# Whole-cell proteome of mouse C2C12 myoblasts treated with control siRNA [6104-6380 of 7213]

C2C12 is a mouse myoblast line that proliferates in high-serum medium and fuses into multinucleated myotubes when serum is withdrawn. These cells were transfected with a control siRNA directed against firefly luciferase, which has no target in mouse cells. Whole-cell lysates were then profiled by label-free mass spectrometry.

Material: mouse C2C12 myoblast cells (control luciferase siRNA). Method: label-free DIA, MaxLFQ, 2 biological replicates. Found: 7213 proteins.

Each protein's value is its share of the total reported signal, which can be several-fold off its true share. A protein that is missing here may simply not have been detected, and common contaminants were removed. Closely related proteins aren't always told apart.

BRCA2-interacting transcriptional repressor EMSY (Emsy) [Q8BMB0]: 10 ppm; Serine/threonine-protein kinase tousled-like 1 (Tlk1) [Q8C0V0]: 10 ppm; Phospholipid-transporting ATPase IH (Atp11a) [P98197]: 10 ppm; Taperin (Tprn) [A2AI08]: 10 ppm; RNA-binding protein with multiple splicing 2 (Rbpms2) [Q8VC52]: 10 ppm; Di-N-acetylchitobiase (Ctbs) [Q8R242]: 10 ppm; Methylosome subunit pICln (Clns1a) [Q61189]: 10 ppm; Ras-related protein Rab-40C (Rab40c) [Q8VHQ4]: 10 ppm; Round spermatid basic protein 1-like (Rsbn1l) [D3Z0K6]: 10 ppm; Alpha/beta hydrolase domain-containing protein 17B (Abhd17b) [Q7M759]: 10 ppm; Calcium-independent phospholipase A2-gamma (Pnpla8) [Q8K1N1]: 10 ppm; Mediator of RNA polymerase II transcription subunit 25 (Med25) [Q8VCB2]: 10 ppm; Cytohesin-1 (Cyth1) [Q9QX11]: 10 ppm; Survival motor neuron protein (Smn1) [P97801]: 10 ppm; Cyclic AMP-dependent transcription factor ATF-6 alpha (Atf6) [F6VAN0]: 10 ppm; Arf-GAP with SH3 domain, ANK repeat and PH domain-containing protein 2 (Asap2) [Q7SIG6]: 10 ppm; Protein argonaute-3 (Ago3) [Q8CJF9]: 10 ppm; Tetratricopeptide repeat protein 28 (Ttc28) [Q80XJ3]: 10 ppm; N-alpha-acetyltransferase 16, NatA auxiliary subunit (Naa16) [Q9DBB4]: 10 ppm; Mitochondrial translation release factor in rescue (Mtrfr) [Q80VP5]: 10 ppm.
Transcription termination factor 3, mitochondrial (Mterf3) [Q8R3J4]: 10 ppm; Ubiquitin-conjugating enzyme E2 T (Ube2t) [Q9CQ37]: 10 ppm; Katanin p60 ATPase-containing subunit A-like 1 (Katnal1) [Q8K0T4]: 10 ppm; Leucine-rich repeat-containing G-protein coupled receptor 4 (Lgr4) [A2ARI4]: 10 ppm; Kinesin heavy chain isoform 5C (Kif5c) [P28738]: 10 ppm; Mitochondrial ribonuclease P catalytic subunit (Prorp) [Q8JZY4]: 10 ppm; H/ACA ribonucleoprotein complex non-core subunit NAF1 (Naf1) [Q3UMQ8]: 10 ppm; DDB1- and CUL4-associated factor 10 (Dcaf10) [A2AKB9]: 10 ppm; Phosphatidylinositide phosphatase SAC2 (Inpp5f) [Q8CDA1]: 10 ppm; Microtubule cross-linking factor 1 (Mtcl1) [Q3UHU5]: 10 ppm; Chondroitin sulfate N-acetylgalactosaminyltransferase 1 (Csgalnact1) [Q8BJQ9]: 10 ppm; GTP cyclohydrolase 1 (Gch1) [Q05915]: 10 ppm; Zinc finger CCHC domain-containing protein 2 (Zcchc2) [Q69ZB8]: 10 ppm; DENN domain-containing protein 1B (Dennd1b) [Q3U1T9]: 10 ppm; Centlein (Cntln) [A2AM05]: 10 ppm; Stomatin-like protein 1 (Stoml1) [Q8CI66]: 10 ppm; Zinc finger protein 143 (Znf143) [O70230]: 9.9 ppm; F-box and WD-40 domain protein 9 (Fbxw9) [F8VPX2]: 9.9 ppm; Polyhomeotic-like protein 1 (Phc1) [Q64028]: 9.9 ppm; Lysine-specific demethylase 2B (Kdm2b) [Q6P1G2]: 9.9 ppm.
Cyclin-dependent kinase 10 (Cdk10) [Q3UMM4]: 9.9 ppm; Coronin-6 (Coro6) [Q920M5]: 9.9 ppm; Pseudouridylate synthase TRUB2, mitochondrial (Trub2) [Q91WG3]: 9.9 ppm; Protein N-lysine methyltransferase METTL21D (Vcpkmt) [Q8C436]: 9.9 ppm; Transcription initiation factor TFIID subunit 9 (Taf9) [Q8VI33]: 9.9 ppm; Microcephalin (Mcph1) [Q7TT79]: 9.9 ppm; Glutamine and serine-rich protein 1 (Qser1) [A0A338P6K9]: 9.9 ppm; Signal-induced proliferation-associated 1-like protein 3 (Sipa1l3) [G3X9J0]: 9.9 ppm; Microspherule protein 1 (Mcrs1) [Q99L90]: 9.9 ppm; Mitochondrial mRNA pseudouridine synthase Rpusd3 (Rpusd3) [Q14AI6]: 9.9 ppm; Dual specificity protein phosphatase (Dusp9) [Q7TNL7]: 9.9 ppm; Deoxyribonuclease-1-like 1 (Dnase1l1) [Q9D7J6]: 9.9 ppm; Transforming growth factor-beta receptor-associated protein 1 (Tgfbrap1) [Q3UR70]: 9.9 ppm; Homeobox-containing protein 1 (Hmbox1) [Q8BJA3]: 9.8 ppm; Centrosomal protein of 78 kDa (Cep78) [Q6IRU7]: 9.8 ppm; Volume-regulated anion channel subunit LRRC8C (Lrrc8c) [Q8R502]: 9.8 ppm; Tyrosine-protein phosphatase non-receptor type 3 (Ptpn3) [A2ALK8]: 9.8 ppm; tRNA-dihydrouridine(20a/20b) synthase [NAD(P)+]-like (Dus4l) [Q32M08]: 9.8 ppm; Ribonuclease T2-A (Rnaset2a) [C0HKG5]: 9.8 ppm; Pituitary homeobox 2 (Pitx2) [P97474]: 9.8 ppm.
Differentially expressed in FDCP 6 (Def6) [Q8C2K1]: 9.8 ppm; Protein TASOR (Tasor) [Q69ZR9]: 9.8 ppm; Chloride channel protein 2 (Clcn2) [Q9R0A1]: 9.8 ppm; Cholesterol transporter ABCA5 (Abca5) [Q8K448]: 9.8 ppm; Ataxin-1 (Atxn1) [P54254]: 9.8 ppm; Ubinuclein-2 (Ubn2) [Q80WC1]: 9.8 ppm; Centriole and centriolar satellite protein OFD1 (Ofd1) [Q80Z25]: 9.8 ppm; Centrobin (Cntrob) [Q8CB62]: 9.8 ppm; tRNA (guanosine(18)-2'-O)-methyltransferase TARBP1 (Tarbp1) [E9Q368]: 9.8 ppm; Zinc finger transcription factor Trps1 (Trps1) [Q925H1]: 9.8 ppm; GDP-D-glucose phosphorylase 1 (Gdpgp1) [Q3TLS3]: 9.8 ppm; Dual specificity protein kinase CLK4 (Clk4) [O35493]: 9.8 ppm; Testis-expressed protein 30 (Tex30) [Q3TUU5]: 9.8 ppm; AKT-interacting protein (Aktip) [Q64362]: 9.7 ppm; Rho guanine nucleotide exchange factor TIAM1 (Tiam1) [Q60610]: 9.7 ppm; Pre-mRNA-splicing factor 18 (Prpf18) [Q8BM39]: 9.7 ppm; ATP-dependent DNA helicase Q1 (Recql) [Q9Z129]: 9.7 ppm; 5-taurinomethyluridine-[tRNA] synthase subunit MTO1, mitochondrial (Mto1) [Q923Z3]: 9.7 ppm; Non-structural maintenance of chromosomes element 4 (Nsmce4a) [G3XA30]: 9.7 ppm; Nuclear receptor subfamily 2 group C member 2 (Nr2c2) [P49117]: 9.7 ppm.
Sorting nexin-13 (Snx13) [Q6PHS6]: 9.7 ppm; E3 ubiquitin-protein ligase RNF170 (Rnf170) [Q8CBG9]: 9.7 ppm; Zinc finger protein 830 (Znf830) [Q8R1N0]: 9.7 ppm; Lysine-specific demethylase 4A (Kdm4a) [Q8BW72]: 9.7 ppm; tRNA N(3)-cytidine methyltransferase METTL2 (Mettl2) [Q8BMK1]: 9.6 ppm; Noelin (Olfm1) [O88998]: 9.6 ppm; SUZ RNA-binding domain-containing (Szrd1) [Q6NXN1]: 9.6 ppm; Intraflagellar transport protein 80 homolog (Ift80) [Q8K057]: 9.6 ppm; ADP-ribosylation factor-binding protein GGA3 (Gga3) [Q8BMI3]: 9.6 ppm; WAS/WASL-interacting protein family member 2 (Wipf2) [Q6PEV3]: 9.6 ppm; Serine/threonine-protein kinase ULK3 (Ulk3) [Q3U3Q1]: 9.6 ppm; Transcriptional regulator Kaiso (Zbtb33) [Q8BN78]: 9.6 ppm; Refilin-B (Rflnb) [Q5SVD0]: 9.6 ppm; Separin (Espl1) [P60330]: 9.6 ppm; Bone morphogenetic protein 1 (Bmp1) [P98063]: 9.6 ppm; Platelet-activating factor acetylhydrolase 2, cytoplasmic (Pafah2) [Q8VDG7]: 9.6 ppm; Molybdenum cofactor sulfurase (Mocos) [Q14CH1]: 9.6 ppm; Phosphatidylinositol N-acetylglucosaminyltransferase subunit Q (Pigq) [Q9QYT7]: 9.6 ppm; StAR-related lipid transfer protein 3 (Stard3) [Q61542]: 9.5 ppm; Acyl-coenzyme A thioesterase MBLAC2 (Mblac2) [Q8BL86]: 9.5 ppm.
Ubiquilin-2 (Ubqln2) [Q9QZM0]: 9.5 ppm; Charged multivesicular body protein 4c (Chmp4c) [Q9D7F7]: 9.5 ppm; Tyrosine-protein kinase ABL1 (Abl1) [P00520]: 9.5 ppm; Protein mono-ADP-ribosyltransferase PARP10 (Parp10) [Q8CIE4]: 9.5 ppm; TBC1 domain family member 31 (Tbc1d31) [Q6NXY1]: 9.5 ppm; MAX gene-associated protein (Mga) [A2AWL7]: 9.5 ppm; Protein TASOR 2 (Tasor2) [Q5DTT3]: 9.5 ppm; [F-actin]-monooxygenase MICAL3 (Mical3) [Q8CJ19]: 9.5 ppm; Ribonuclease P protein subunit p14 (Rpp14) [Q9CQH8]: 9.5 ppm; TOM1-like protein 1 (Tom1l1) [Q923U0]: 9.5 ppm; Antigen-presenting glycoprotein CD1d1 (Cd1d1) [P11609]: 9.5 ppm; T-complex protein 11-like protein 2 (Tcp11l2) [Q8K1H7]: 9.5 ppm; TELO2-interacting protein 1 homolog (Tti1) [Q91V83]: 9.5 ppm; Solute carrier family 53 member 1 (Xpr1) [Q9Z0U0]: 9.4 ppm; Ankyrin repeat domain-containing protein SOWAHC (Sowahc) [Q8C0J6]: 9.4 ppm; Pseudouridylate synthase RPUSD4, mitochondrial (Rpusd4) [Q9CWX4]: 9.4 ppm; Poly(A) polymerase gamma (Papolg) [Q6PCL9]: 9.4 ppm; Histone deacetylase complex subunit SAP30 (Sap30) [O88574]: 9.4 ppm; P2X purinoceptor 7 (P2rx7) [Q9Z1M0]: 9.4 ppm; Protein phosphatase 1 regulatory subunit 37 (Ppp1r37) [Q8BKR5]: 9.4 ppm.
Ubiquitin carboxyl-terminal hydrolase 1 (Usp1) [Q8BJQ2]: 9.4 ppm; TBC1 domain family member 20 (Tbc1d20) [Q9D9I4]: 9.4 ppm; Myotubularin-related protein 13 (Sbf2) [E9PXF8]: 9.4 ppm; Cell division cycle-associated protein 2 (Cdca2) [Q14B71]: 9.4 ppm; Teashirt homolog 3 (Tshz3) [Q8CGV9]: 9.4 ppm; 5-taurinomethyluridine-[tRNA] synthase subunit GTPB3, mitochondrial (Gtpbp3) [Q923K4]: 9.4 ppm; Cytosolic endo-beta-N-acetylglucosaminidase (Engase) [Q8BX80]: 9.4 ppm; Histone-lysine N-methyltransferase ASH1L (Ash1l) [Q99MY8]: 9.4 ppm; Ubiquitin-related modifier 1 (Urm1) [Q9D2P4]: 9.4 ppm; Arginine/serine-rich protein 1 (Rsrp1) [Q3UC65]: 9.4 ppm; Mesothelin (Msln) [Q61468]: 9.4 ppm; Glutaredoxin-related protein 5, mitochondrial (Glrx5) [Q80Y14]: 9.4 ppm; WD repeat and SOCS box-containing protein 2 (Wsb2) [O54929]: 9.4 ppm; UHRF1 (ICBP90)-binding protein 1 (Uhrf1bp1) [B2KF50]: 9.4 ppm; Mediator of RNA polymerase II transcription subunit 26 (Med26) [Q7TN02]: 9.3 ppm; Methylmalonyl-CoA epimerase, mitochondrial (Mcee) [Q9D1I5]: 9.3 ppm; Coiled-coil-helix-coiled-coil-helix domain-containing protein 5 (Chchd5) [Q9CQP3]: 9.3 ppm; Histone-lysine N-methyltransferase 2B (Kmt2b) [O08550]: 9.3 ppm; BRD4-interacting chromatin-remodeling complex-associated protein-like (Bicral) [Q8CHH5]: 9.3 ppm; Zinc finger CCCH domain-containing protein 4 (Zc3h4) [Q6ZPZ3]: 9.3 ppm.
Transmembrane protein 115 (Tmem115) [Q9WUH1]: 9.3 ppm; Tetratricopeptide repeat protein 39C (Ttc39c) [Q8VE09]: 9.3 ppm; AP-3 complex subunit mu-2 (Ap3m2) [Q8R2R9]: 9.3 ppm; Metallothionein-1 (Mt1) [P02802]: 9.3 ppm; Probable C-mannosyltransferase DPY19L4 (Dpy19l4) [A2AJQ3]: 9.3 ppm; Germ cell-less protein-like 1 (Gmcl1) [Q920G9]: 9.3 ppm; Cyclin-dependent kinase 4 inhibitor D (Cdkn2d) [Q60773]: 9.3 ppm; Peptide deformylase, mitochondrial (Pdf) [S4R2K0]: 9.3 ppm; Ankyrin repeat domain-containing protein 40 (Ankrd40) [Q5SUE8]: 9.3 ppm; 5'-AMP-activated protein kinase subunit gamma-2 (Prkag2) [Q91WG5]: 9.3 ppm; PHD finger protein 20-like protein 1 (Phf20l1) [Q8CCJ9]: 9.3 ppm; F-box/LRR-repeat protein 3 (Fbxl3) [Q8C4V4]: 9.3 ppm; ATP-dependent RNA helicase DHX8 (Dhx8) [A2A4P0]: 9.3 ppm; Activity-dependent neuroprotector homeobox protein 2 (Adnp2) [Q8CHC8]: 9.3 ppm; Transcription initiation factor TFIID subunit 12 (Taf12) [Q8VE65]: 9.3 ppm; DENN domain-containing protein 1A (Dennd1a) [Q8K382]: 9.3 ppm; ADP-ribose glycohydrolase MACROD1 (Macrod1) [Q922B1]: 9.3 ppm; Zinc finger CCCH-type antiviral protein 1-like (Zc3hav1l) [Q8BFR1]: 9.2 ppm; tRNA-splicing endonuclease subunit Sen2 (Tsen2) [Q6P7W5]: 9.2 ppm; Xylosyl- and glucuronyltransferase LARGE1 (Large1) [Q9Z1M7]: 9.2 ppm, seen in 1 of 2.
DNA-directed RNA polymerase III subunit RPC2 (Polr3b) [P59470]: 9.2 ppm; Zinc finger CCHC domain-containing protein 9 (Zcchc9) [Q8R1J3]: 9.2 ppm; Serine/threonine-protein kinase SIK2 (Sik2) [Q8CFH6]: 9.2 ppm; Son of sevenless homolog 2 (Sos2) [Q02384]: 9.2 ppm; Flap endonuclease GEN homolog 1 (Gen1) [Q8BMI4]: 9.2 ppm; Leucine-rich repeat-containing protein 49 (Lrrc49) [Q91YK0]: 9.2 ppm; cGMP-inhibited 3',5'-cyclic phosphodiesterase 3B (Pde3b) [Q61409]: 9.2 ppm; RIKEN cDNA 2410002F23 gene (2410002F23Rik) [Q3TE80]: 9.2 ppm; Serine/threonine-protein kinase DCLK2 (Dclk2) [Q6PGN3]: 9.2 ppm, seen in 1 of 2; H-2 class I histocompatibility antigen, D-37 alpha chain (H2-T23) [P06339]: 9.2 ppm; THAP domain-containing protein 11 (Thap11) [Q9JJD0]: 9.2 ppm; WW domain-containing transcription regulator protein 1 (Wwtr1) [Q9EPK5]: 9.2 ppm; Protein salvador homolog 1 (Sav1) [Q8VEB2]: 9.1 ppm; G2/mitotic-specific cyclin-B2 (Ccnb2) [P30276]: 9.1 ppm; Mediator of RNA polymerase II transcription subunit 7 (Med7) [Q9CZB6]: 9.1 ppm; N-acylethanolamine-hydrolyzing acid amidase (Naaa) [Q9D7V9]: 9.1 ppm; Inhibitor of growth protein 4 (Ing4) [Q8C0D7]: 9.1 ppm; Chromobox protein homolog 2 (Cbx2) [P30658]: 9.1 ppm; Trinucleotide repeat-containing gene 18 protein (Tnrc18) [Q80WC3]: 9.1 ppm; tRNA wybutosine-synthesizing protein 4 (Lcmt2) [Q8BYR1]: 9.1 ppm.
DnaJ homolog subfamily C member 16 (Dnajc16) [Q80TN4]: 9.1 ppm; Receptor-type tyrosine-protein phosphatase F (Ptprf) [A2A8L5]: 9.1 ppm; Transcription and mRNA export factor ENY2 (Eny2) [Q9JIX0]: 9 ppm; U6 snRNA-associated Sm-like protein LSm1 (Lsm1) [Q8VC85]: 9 ppm; Basal cell adhesion molecule (Bcam) [Q9R069]: 9 ppm; Claspin (Clspn) [Q80YR7]: 9 ppm; Bifunctional heparan sulfate N-deacetylase/N-sulfotransferase 1 (Ndst1) [Q3UHN9]: 9 ppm; Lysine-specific demethylase 3A (Kdm3a) [Q6PCM1]: 9 ppm; Telomerase Cajal body protein 1 (Wrap53) [Q8VC51]: 9 ppm; Cell division cycle-associated 7-like protein (Cdca7l) [Q922M5]: 9 ppm; Ubiquitin carboxyl-terminal hydrolase 30 (Usp30) [Q3UN04]: 9 ppm; Metallothionein-2 (Mt2) [P02798]: 9 ppm; Nephrocystin-1 (Nphp1) [Q9QY53]: 9 ppm; Prostate tumor-overexpressed gene 1 protein homolog (Ptov1) [Q91VU8]: 9 ppm; Synaptosomal-associated protein 23 (Snap23) [O09044]: 9 ppm, seen in 1 of 2; E3 ubiquitin-protein ligase RNF123 (Rnf123) [Q5XPI3]: 9 ppm; PAN2-PAN3 deadenylation complex subunit Pan3 (Pan3) [Q640Q5]: 9 ppm; Connector enhancer of kinase suppressor of ras 3 (Cnksr3) [Q8BMA3]: 9 ppm; Bifunctional 3'-5' exonuclease/ATP-dependent helicase WRN (Wrn) [O09053]: 9 ppm; Ras and Rab interactor 2 (Rin2) [Q9D684]: 9 ppm.
Transmembrane protein 62 (Tmem62) [Q8BXJ9]: 9 ppm; WD repeat-containing protein 90 (Wdr90) [Q6ZPG2]: 8.9 ppm; SKA complex subunit 3 (Ska3) [Q8C263]: 8.9 ppm; ZZ-type zinc finger-containing protein 3 (Zzz3) [Q6KAQ7]: 8.9 ppm; Zinc finger FYVE domain-containing protein 9 splice variant Z2.1 (Zfyve9) [A0S860]: 8.9 ppm; Solute carrier family 25 member 35 (Slc25a35) [Q5SWT3]: 8.9 ppm; PR domain zinc finger protein 10 (Prdm10) [Q3UTQ7]: 8.9 ppm; Methylenetetrahydrofolate reductase (NADPH) (Mthfr) [Q9WU20]: 8.9 ppm; CREB-regulated transcription coactivator 2 (Crtc2) [Q3U182]: 8.9 ppm; Fanconi anemia group A protein homolog (Fanca) [Q9JL70]: 8.9 ppm; TBC1 domain family, member 22B (Tbc1d22b) [Q80VE5]: 8.9 ppm; Adenomatous polyposis coli protein (Apc) [Q61315]: 8.9 ppm; Protein DOP1A (Dop1a) [Q8BL99]: 8.9 ppm; E3 ubiquitin-protein ligase TRIM65 (Trim65) [Q8BFW4]: 8.9 ppm; HAUS augmin-like complex subunit 7 (Haus7) [Q8BKT8]: 8.9 ppm; Poly(A) RNA polymerase GLD2 (Tent2) [Q91YI6]: 8.8 ppm; Gamma-taxilin (Txlng) [Q8BHN1]: 8.8 ppm; LysM and putative peptidoglycan-binding domain-containing protein 2 (Lysmd2) [Q9D7V2]: 8.8 ppm; Centrosomal protein of 85 kDa (Cep85) [Q8BMK0]: 8.8 ppm; Kalirin (Kalrn) [A2CG49]: 8.8 ppm.
Zinc finger protein 106 (Znf106) [O88466]: 8.8 ppm; Zinc transporter 6 (Slc30a6) [Q8BJM5]: 8.8 ppm; Ubiquitin-conjugating enzyme E2 C (Ube2c) [Q9D1C1]: 8.8 ppm; 2-hydroxyacyl-CoA lyase 1 (Hacl1) [Q9QXE0]: 8.8 ppm; Transcriptional adapter 2-alpha (Tada2a) [Q8CHV6]: 8.8 ppm; Transmembrane and coiled-coil domain protein 3 (Tmcc3) [Q8R310]: 8.8 ppm; Palmitoyl thioesterase CPT1C (Cpt1c) [Q8BGD5]: 8.8 ppm; Pantothenate kinase 1 (Pank1) [Q8K4K6]: 8.8 ppm; Dynein axonemal assembly factor 9 (Dnaaf9) [Q7TT23]: 8.8 ppm; Tetratricopeptide repeat protein 12 (Ttc12) [Q8BW49]: 8.8 ppm; Volume-regulated anion channel subunit LRRC8E (Lrrc8e) [Q66JT1]: 8.8 ppm; Integrator complex assembly factor WDR73 (Wdr73) [Q9CWR1]: 8.8 ppm; Polycomb group RING finger protein 1 (Pcgf1) [Q8R023]: 8.8 ppm; Formylglycine-generating enzyme (Sumf1) [Q8R0F3]: 8.8 ppm; U7 snRNA-associated Sm-like protein LSm10 (Lsm10) [Q8QZX5]: 8.8 ppm; Zinc finger protein 800 (Znf800) [Q0VEE6]: 8.8 ppm; Furin (Furin) [P23188]: 8.8 ppm; Protein DPCD (Dpcd) [Q8BPA8]: 8.7 ppm; Protein FAN (Nsmaf) [O35242]: 8.7 ppm; Mapk-regulated corepressor-interacting protein 1 (Mcrip1) [Q3UGS4]: 8.7 ppm.
DNA repair protein RAD51 homolog 1 (Rad51) [Q08297]: 8.7 ppm; Protection of telomeres protein 1 (Pot1b) [H7BX60]: 8.7 ppm; MAP kinase-interacting serine/threonine-protein kinase 1 (Mknk1) [O08605]: 8.7 ppm; 72 kDa type IV collagenase (Mmp2) [P33434]: 8.7 ppm; Probable splicing factor YJU2B (Yju2b) [Q9D516]: 8.7 ppm; Eukaryotic translation initiation factor 2-alpha kinase 3 (Eif2ak3) [Q9Z2B5]: 8.7 ppm; AA987161 protein (Zfp729b) [Q80VN4]: 8.7 ppm; Zinc finger protein 809 (Zfp809) [G3X9G7]: 8.7 ppm; DNA mismatch repair protein Msh3 (Msh3) [P13705]: 8.7 ppm; Ubiquitin carboxyl-terminal hydrolase MINDY-2 (Mindy2) [Q6PDI6]: 8.7 ppm; Triokinase/FMN cyclase (Tkfc) [Q8VC30]: 8.7 ppm; Protein FAM193A (Fam193a) [Q8CGI1]: 8.7 ppm; BBSome complex member BBS7 (Bbs7) [Q8K2G4]: 8.7 ppm; Ecotropic viral integration site 5-like (Evi5l) [H3BKQ3]: 8.7 ppm; WD repeat-containing protein 53 (Wdr53) [Q9DB94]: 8.7 ppm; Outer kinetochore KNL1 complex subunit ZWINT (Zwint) [Q9CQU5]: 8.6 ppm; RAB6-interacting golgin (Gorab) [Q8BRM2]: 8.6 ppm; Myotonin-protein kinase (Dmpk) [P54265]: 8.6 ppm; Coiled-coil domain-containing protein 9B (Ccdc9b) [A3KGF9]: 8.6 ppm; Solute carrier organic anion transporter family member 4A1 (Slco4a1) [Q8K078]: 8.6 ppm.
Peroxisomal leader peptide-processing protease (Tysnd1) [Q9DBA6]: 8.6 ppm, seen in 1 of 2; Peptidyl-prolyl cis-trans isomerase FKBP14 (Fkbp14) [P59024]: 8.6 ppm; Winged helix repair factor 1 (Whr1) [Q9JHN8]: 8.6 ppm; Centrosomal protein kizuna (Kiz) [Q3UXL4]: 8.6 ppm; Striated muscle-specific serine/threonine-protein kinase (Speg) [Q62407]: 8.6 ppm; DNA-(apurinic or apyrimidinic site) endonuclease 2 (Apex2) [Q68G58]: 8.6 ppm; TBC1 domain family member 4 (Tbc1d4) [Q8BYJ6]: 8.6 ppm; Protein-glucosylgalactosylhydroxylysine glucosidase (Pgghg) [Q8BP56]: 8.6 ppm; PH domain leucine-rich repeat-containing protein phosphatase 2 (Phlpp2) [Q8BXA7]: 8.6 ppm; DNA ligase 4 (Lig4) [Q8BTF7]: 8.6 ppm; F-box/LRR-repeat protein 19 (Fbxl19) [Q6PB97]: 8.6 ppm; M-phase phosphoprotein 6 (Mphosph6) [Q9D1Q1]: 8.6 ppm; CDGSH iron-sulfur domain-containing protein 3, mitochondrial (Cisd3) [B1AR13]: 8.5 ppm; Zinc finger MYM-type protein 3 (Zmym3) [Q9JLM4]: 8.5 ppm; Neuropilin-1 (Nrp1) [P97333]: 8.5 ppm; E3 ubiquitin-protein ligase ZFP91 (Zfp91) [Q62511]: 8.5 ppm; UPF0690 protein C1orf52 homolog (Q9CWU4): 8.5 ppm.